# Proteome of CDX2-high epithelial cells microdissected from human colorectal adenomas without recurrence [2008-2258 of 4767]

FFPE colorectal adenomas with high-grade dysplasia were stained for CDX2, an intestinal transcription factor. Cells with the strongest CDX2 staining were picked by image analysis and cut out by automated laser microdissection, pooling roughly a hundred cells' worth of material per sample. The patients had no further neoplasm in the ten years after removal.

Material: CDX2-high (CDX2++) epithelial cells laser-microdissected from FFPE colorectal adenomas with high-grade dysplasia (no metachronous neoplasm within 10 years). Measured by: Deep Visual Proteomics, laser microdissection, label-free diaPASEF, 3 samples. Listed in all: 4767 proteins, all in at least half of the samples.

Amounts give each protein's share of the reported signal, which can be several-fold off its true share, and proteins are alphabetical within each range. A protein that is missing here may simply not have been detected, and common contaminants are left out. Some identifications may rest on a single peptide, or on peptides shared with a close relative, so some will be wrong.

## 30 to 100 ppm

| symbol | protein |
| --- | --- |
| ABCF3 | ATP-binding cassette sub-family F member 3 |
| ACAD10 | Acyl-CoA dehydrogenase family member 10 |
| ADNP | Activity-dependent neuroprotector homeobox protein |
| AGO2 | Protein argonaute-2 |
| ALDH16A1 | Aldehyde dehydrogenase family 16 member A1 |
| ALG1 | Chitobiosyldiphosphodolichol beta-mannosyltransferase |
| ANXA13 | Annexin A13 |
| APOO | MICOS complex subunit MIC26 |
| APP | Amyloid-beta precursor protein |
| ARHGAP18 | Rho GTPase-activating protein 18 |
| ARPC5L | Actin-related protein 2/3 complex subunit 5-like protein |
| ASH2L | Set1/Ash2 histone methyltransferase complex subunit ASH2 |
| ATP1B3 | Sodium/potassium-transporting ATPase subunit beta-3 |
| ATP2A3 | Sarcoplasmic/endoplasmic reticulum calcium ATPase 3 |
| ATP2B1 | Plasma membrane calcium-transporting ATPase 1 |
| ATP9A | Probable phospholipid-transporting ATPase IIA |
| B2M | Beta-2-microglobulin |
| BCAS1 | Breast carcinoma-amplified sequence 1 |
| C11orf68 | UPF0696 protein C11orf68 |
| CAPN5 | Calpain-5 |
| CARM1 | Histone-arginine methyltransferase CARM1 |
| CARS1 | Cysteine--tRNA ligase, cytoplasmic |
| CBR4 | 3-oxoacyl-[acyl-carrier-protein] reductase |
| CCDC22 | Coiled-coil domain-containing protein 22 |
| CCDC6 | Coiled-coil domain-containing protein 6 |
| CD2BP2 | CD2 antigen cytoplasmic tail-binding protein 2 |
| CD63 | CD63 antigen |
| CDCP1 | CUB domain-containing protein 1 |
| CDKN1B | Cyclin-dependent kinase inhibitor 1B |
| CEACAM6 | Cell adhesion molecule CEACAM6 |
| CHPF | Chondroitin sulfate synthase 2 |
| CIAPIN1 | Anamorsin |
| CLIC4 | Chloride intracellular channel protein 4 |
| CLYBL | Citramalyl-CoA lyase, mitochondrial |
| CMBL | Carboxymethylenebutenolidase homolog |
| CNIH4 | Protein cornichon homolog 4 |
| COG3 | Conserved oligomeric Golgi complex subunit 3 |
| COG6 | Conserved oligomeric Golgi complex subunit 6 |
| COG8 | Conserved oligomeric Golgi complex subunit 8 |
| COMT | Catechol O-methyltransferase |
| COTL1 | Coactosin-like protein |
| CPPED1 | Serine/threonine-protein phosphatase CPPED1 |
| CPS1 | Carbamoyl-phosphate synthase [ammonia], mitochondrial |
| CPSF2 | Cleavage and polyadenylation specificity factor subunit 2 |
| CPSF3 | Cleavage and polyadenylation specificity factor subunit 3 |
| CRNKL1 | Crooked neck-like protein 1 |
| CSNK2A1 | Casein kinase II subunit alpha |
| CTSD | Cathepsin D |
| CUL1 | Cullin-1 |
| CYP27A1 | Sterol 26-hydroxylase, mitochondrial |
| CYSTM1 | Cysteine-rich and transmembrane domain-containing protein 1 |
| DBI | Acyl-CoA-binding protein |
| DDX49 | Probable ATP-dependent RNA helicase DDX49 |
| DDX56 | Probable ATP-dependent RNA helicase DDX56 |
| DHX30 | ATP-dependent RNA helicase DHX30 |
| DIAPH2 | Protein diaphanous homolog 2 |
| DNAJA3 | DnaJ homolog subfamily A member 3, mitochondrial |
| DNAJC17 | DnaJ homolog subfamily C member 17 |
| DNAJC19 | Mitochondrial import inner membrane translocase subunit TIM14 |
| DNMT1 | DNA (cytosine-5)-methyltransferase 1 |
| DPM1 | Dolichol-phosphate mannosyltransferase subunit 1 |
| DR1 | Protein Dr1 |
| EIF2B3 | Translation initiation factor eIF2B subunit gamma |
| EIF2B4 | Translation initiation factor eIF2B subunit delta |
| EMD | Emerin |
| ENY2 | Transcription and mRNA export factor ENY2 |
| EPHX1 | Epoxide hydrolase 1 |
| ERLIN1 | Erlin-1 |
| ESRP2 | Epithelial splicing regulatory protein 2 |
| EXOSC6 | Exosome complex component MTR3 |
| FAHD1 | Oxaloacetate tautomerase FAHD1, mitochondrial |
| FAHD2A | Oxaloacetate tautomerase FAHD2A, mitochondrial |
| FAM114A1 | Protein NOXP20 |
| FIP1L1 | Pre-mRNA 3'-end-processing factor FIP1 |
| FUT8 | Alpha-(1,6)-fucosyltransferase |
| GALNT1 | Polypeptide N-acetylgalactosaminyltransferase 1 |
| GAPVD1 | GTPase-activating protein and VPS9 domain-containing protein 1 |
| GATB | Glutamyl-tRNA(Gln) amidotransferase subunit B, mitochondrial |
| GC | Vitamin D-binding protein |
| GNA13 | Guanine nucleotide-binding protein subunit alpha-13 |
| GNE | Bifunctional UDP-N-acetylglucosamine 2-epimerase/N-acetylmannosamine kinase |
| GNPDA1 | Glucosamine-6-phosphate isomerase |
| GNS | N-acetylglucosamine-6-sulfatase |
| GOLIM4 | Golgi integral membrane protein 4 |
| GOLM1 | Golgi membrane protein 1 |
| GOLM2 | Protein GOLM2 |
| GOPC | Golgi-associated PDZ and coiled-coil motif-containing protein |
| GRB7 | Growth factor receptor-bound protein 7 |
| GRIPAP1 | GRIP1-associated protein 1 |
| GSDMD | Gasdermin D |
| GTF3C2 | General transcription factor 3C polypeptide 2 |
| HARS2 | Histidine--tRNA ligase, mitochondrial |
| HLA-DPB1 | HLA class II histocompatibility antigen, DP beta 1 chain |
| HMGCL | Hydroxymethylglutaryl-CoA lyase, mitochondrial |
| HSD11B2 | 11-beta-hydroxysteroid dehydrogenase type 2 |
| HSPG2 | Basement membrane-specific heparan sulfate proteoglycan core protein |
| IGLL5 | Immunoglobulin lambda-like polypeptide 5 |
| ILK | Scaffold protein ILK |
| JPT1 | Jupiter microtubule associated homolog 1 |
| KNG1 | Kininogen-1 |
| LAMTOR3 | Ragulator complex protein LAMTOR3 |
| LARP7 | La-related protein 7 |
| LIG3 | DNA ligase 3 |
| LPCAT2 | Lysophosphatidylcholine acyltransferase 2 |
| LRRFIP1 | Leucine-rich repeat flightless-interacting protein 1 |
| LYRM4 | LYR motif-containing protein 4 |
| MAP4K3 | Mitogen-activated protein kinase kinase kinase kinase 3 |
| MAVS | Mitochondrial antiviral-signaling protein |
| MED20 | Mediator of RNA polymerase II transcription subunit 20 |
| MEMO1 | Protein MEMO1 |
| MET | Hepatocyte growth factor receptor |
| MFAP1 | Microfibrillar-associated protein 1 |
| MIA3 | Transport and Golgi organization protein 1 homolog |
| MICAL1 | [F-actin]-monooxygenase MICAL1 |
| MIEN1 | Migration and invasion enhancer 1 |
| MLH1 | DNA mismatch repair protein Mlh1 |
| MMUT | Methylmalonyl-CoA mutase, mitochondrial |
| MOB1A | MOB kinase activator 1A |
| MRE11 | Double-strand break repair protein MRE11 |
| MRI1 | Methylthioribose-1-phosphate isomerase |
| MRPL4 | Large ribosomal subunit protein uL4m |
| MRPL49 | Large ribosomal subunit protein mL49 |
| MRPL54 | Large ribosomal subunit protein mL54 |
| MSH2 | DNA mismatch repair protein Msh2 |
| NAA25 | N-alpha-acetyltransferase 25, NatB auxiliary subunit |
| NAA50 | N-alpha-acetyltransferase 50 |
| NAE1 | NEDD8-activating enzyme E1 regulatory subunit |
| NAPG | Gamma-soluble NSF attachment protein |
| NBEAL2 | Neurobeachin-like protein 2 |
| NDUFAF3 | NADH dehydrogenase [ubiquinone] 1 alpha subcomplex assembly factor 3 |
| NDUFS4 | NADH dehydrogenase [ubiquinone] iron-sulfur protein 4, mitochondrial |
| NECTIN2 | Nectin-2 |
| NEDD4L | E3 ubiquitin-protein ligase NEDD4-like |
| NFYC | Nuclear transcription factor Y subunit gamma |
| NGEF | Ephexin-1 |
| NLGN2 | Neuroligin-2 |
| NRIP1 | Nuclear receptor-interacting protein 1 |
| NSDHL | Sterol-4-alpha-carboxylate 3-dehydrogenase, decarboxylating |
| NUDCD2 | NudC domain-containing protein 2 |
| NUDT16 | U8 snoRNA-decapping enzyme |
| NUDT19 | Acyl-coenzyme A diphosphatase NUDT19 |
| NUP153 | Nuclear pore complex protein Nup153 |
| NUP54 | Nucleoporin p54 |
| NUP62 | Nuclear pore glycoprotein p62 |
| NUP85 | Nuclear pore complex protein Nup85 |
| OCLN | Occludin |
| OPLAH | 5-oxoprolinase |
| PADI2 | Protein-arginine deiminase type-2 |
| PARP9 | Protein mono-ADP-ribosyltransferase PARP9 |
| PBK | Lymphokine-activated killer T-cell-originated protein kinase |
| PCNP | PEST proteolytic signal-containing nuclear protein |
| PDXP | Chronophin |
| PELP1 | Proline-, glutamic acid- and leucine-rich protein 1 |
| PIGS | GPI-anchor transamidase component PIGS |
| PIWIL3 | Piwi-like protein 3 |
| PKP4 | Plakophilin-4 |
| POLDIP3 | Polymerase delta-interacting protein 3 |
| PPAN-P2RY11 | HCG2039996 |
| PPIL4 | Peptidyl-prolyl cis-trans isomerase-like 4 |
| PPME1 | Protein phosphatase methylesterase 1 |
| PPP1R13L | RelA-associated inhibitor |
| PPP2R5D | Serine/threonine-protein phosphatase 2A 56 kDa regulatory subunit delta isoform |
| PRKACA | cAMP-dependent protein kinase catalytic subunit alpha |
| PRMT8 | Protein arginine N-methyltransferase 8 |
| PTCD3 | Small ribosomal subunit protein mS39 |
| PWP1 | Periodic tryptophan protein 1 homolog |
| PWP2 | Periodic tryptophan protein 2 homolog |
| PYCR2 |  |
| RAB27A | Ras-related protein Rab-27A |
| RAB43 | Ras-related protein Rab-43 |
| RABGGTA | Geranylgeranyl transferase type-2 subunit alpha |
| RABIF | Guanine nucleotide exchange factor MSS4 |
| RAE1 | Rae1 protein homolog |
| RECQL | ATP-dependent DNA helicase Q1 |
| REEP6 | Receptor expression-enhancing protein 6 |
| RELA | Transcription factor p65 |
| RETREG3 | Reticulophagy regulator 3 |
| RNASEH2C | Ribonuclease H2 subunit C |
| RO60 | RNA-binding protein RO60 |
| RPA1 | Replication protein A 70 kDa DNA-binding subunit |
| RPIA | Ribose-5-phosphate isomerase |
| RPL37A | Large ribosomal subunit protein eL43 |
| RPRD1A | Regulation of nuclear pre-mRNA domain-containing protein 1A |
| RREB1 | Ras-responsive element-binding protein 1 |
| RRP1B | Ribosomal RNA processing protein 1 homolog B |
| SART1 | U4/U6.U5 tri-snRNP-associated protein 1 |
| SATB2 | DNA-binding protein SATB2 |
| SCCPDH | Saccharopine dehydrogenase-like oxidoreductase |
| SCIN | Scinderin |
| SEMA4B | Semaphorin-4B |
| SEPHS1 | Selenide, water dikinase 1 |
| SEPTIN8 | Septin-8 |
| SETD3 | Actin-histidine N-methyltransferase |
| SF3B4 | Splicing factor 3B subunit 4 |
| SFXN4 | Sideroflexin-4 |
| SIGIRR | Single Ig IL-1-related receptor |
| SKP1 | S-phase kinase-associated protein 1 |
| SLC3A2 | Amino acid transporter heavy chain SLC3A2 |
| SMARCD2 | SWI/SNF-related matrix-associated actin-dependent regulator of chromatin subfamily D member 2 |
| SMC2 | Structural maintenance of chromosomes protein 2 |
| SMC3 | Structural maintenance of chromosomes protein 3 |
| SMURF1 | E3 ubiquitin-protein ligase SMURF1 |
| SNAPIN | SNARE-associated protein Snapin |
| SNRNP40 | U5 small nuclear ribonucleoprotein 40 kDa protein |
| SNX1 | Sorting nexin-1 |
| SOD1 | Superoxide dismutase [Cu-Zn] |
| SPCS2 | Signal peptidase complex subunit 2 |
| SPRYD4 | SPRY domain-containing protein 4 |
| SQSTM1 | Sequestosome-1 |
| SRSF11 | Serine/arginine-rich splicing factor 11 |
| STK38 | Serine/threonine-protein kinase 38 |
| STXBP2 | Syntaxin-binding protein 2 |
| SULT1A3 | Sulfotransferase 1A3 |
| SUN2 | SUN domain-containing protein 2 |
| SUPT6H | Transcription elongation factor SPT6 |
| TAOK3 | Serine/threonine-protein kinase TAO3 |
| TBCB | Tubulin-folding cofactor B |
| TBCE | Tubulin-specific chaperone E |
| TDRD3 | Tudor domain-containing protein 3 |
| TM9SF3 | Transmembrane 9 superfamily member 3 |
| TMEM205 | Transmembrane protein 205 |
| TMEM63A | Mechanosensitive cation channel TMEM63A |
| TMOD3 | Tropomodulin-3 |
| TMX4 | Thioredoxin-related transmembrane protein 4 |
| TOLLIP | Toll-interacting protein |
| TOMM6 | Mitochondrial import receptor subunit TOM6 homolog |
| TP53BP1 | TP53-binding protein 1 |
| TPM2 | Tropomyosin beta chain |
| TPMT | Thiopurine S-methyltransferase |
| TPRKB | EKC/KEOPS complex subunit TPRKB |
| TRAPPC8 | Trafficking protein particle complex subunit 8 |
| TRIM2 | Tripartite motif-containing protein 2 |
| TTC1 | Tetratricopeptide repeat protein 1 |
| TXNRD2 | Thioredoxin reductase 2, mitochondrial |
| TYMP | Thymidine phosphorylase |
| UBA3 | NEDD8-activating enzyme E1 catalytic subunit |
| UBAC2 | Ubiquitin-associated domain-containing protein 2 |
| UBE2G2 | Ubiquitin-conjugating enzyme E2 G2 |
| UBL4A | Ubiquitin-like protein 4A |
| UCHL5 | Ubiquitin carboxyl-terminal hydrolase |
| UFD1 | Ubiquitin recognition factor in ER-associated degradation protein 1 |
| UGT2B17 | UDP-glucuronosyltransferase 2B17 |
| UTP18 | U3 small nucleolar RNA-associated protein 18 homolog |
| VAC14 | Protein VAC14 homolog |
| VPS25 | Vacuolar protein-sorting-associated protein 25 |
| WBP11 | WW domain-binding protein 11 |
| WDR43 | WD repeat-containing protein 43 |
| XPNPEP1 | Xaa-Pro aminopeptidase 1 |
| XPOT | Exportin-T |
| YBX3 | Y-box-binding protein 3 |
| ZRANB2 | Zinc finger Ran-binding domain-containing protein 2 |